CA3 (Carbonic anhydrase 3), Sus scrofa

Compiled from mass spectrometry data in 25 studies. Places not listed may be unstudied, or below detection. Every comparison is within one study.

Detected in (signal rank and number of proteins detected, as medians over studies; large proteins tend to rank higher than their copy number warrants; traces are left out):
• fermented sausage (Sus scrofa with Lactococcus lactis)	rank 10 of 1900 (1 study)
• longissimus dorsi muscle	rank 67 of 5100 (1 study)
• biceps femoris muscle	rank 31 of 910 (1 study)
• triceps brachii muscle	rank 32 of 950 (1 study)
• skeletal muscle	rank 47 of 1800 (4 studies, 22 to 83)
• skeletal muscle	rank 32 of 780 (1 study)
• breast	rank 98 of 2200 (1 study)
• liver	rank 94 of 1500 (1 study)
• skeletal muscle (thigh)	rank 130 of 1700 (1 study)
• skeletal muscle (upper arm)	rank 140 of 1600 (1 study)
• vocal fold	rank 220 of 1600 (1 study)
• blood plasma	rank 260 of 1000 (1 study)
• artery	rank 380 of 2100 (1 study)
• liver	rank 530 of 3700 (2 studies, 190 to 860)
• cerebrospinal fluid	rank 270 of 740 (1 study)
• lung	rank 1100 of 6100 (1 study)
• retina	rank 340 of 610 (3 studies, 120 to 390)
• right atrium	rank 1300 of 5200 (1 study)
• heart	rank 920 of 2400 (1 study)
• proximal colon	rank 2300 of 3500 (1 study)
• pancreas	rank 3700 of 6900 (1 study)

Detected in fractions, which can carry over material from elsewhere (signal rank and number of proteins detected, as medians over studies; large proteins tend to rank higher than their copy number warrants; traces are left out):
• wastewater, soluble fraction (Homo sapiens with Sus scrofa with Gallus gallus with Bos taurus with Rattus norvegicus with Mus musculus)	rank 48 of 620 (1 study)
• liver, microsomes	rank 260 of 1600 (1 study)
• liver, cytosol	rank 230 of 1300 (1 study)

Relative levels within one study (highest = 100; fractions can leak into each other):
• distal colon 100, proximal colon 86, jejunum 54

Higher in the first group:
• longissimus dorsi muscle of large-body Lijiang pigs; 6 months vs 0 months old, large-body Lijiang pigs: 12-fold (n=3)
• longissimus dorsi muscle of small-body Lijiang pigs; 6 months vs 0 months old, small-body Lijiang pigs: 9-fold (n=3)
• exudate from pork longissimus lumborum muscle, peptides below 10 kDa; storage at -2 C for 25 days vs fresh: 65-fold (n=3)
• exudate from pork longissimus lumborum muscle, peptides below 10 kDa; storage at 4 C for 15 days vs fresh: 20-fold (n=3)

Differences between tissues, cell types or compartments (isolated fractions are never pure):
• gastrointestinal mucus of adult pig; jejunum vs proximal colon: 1.5-fold lower (n=3)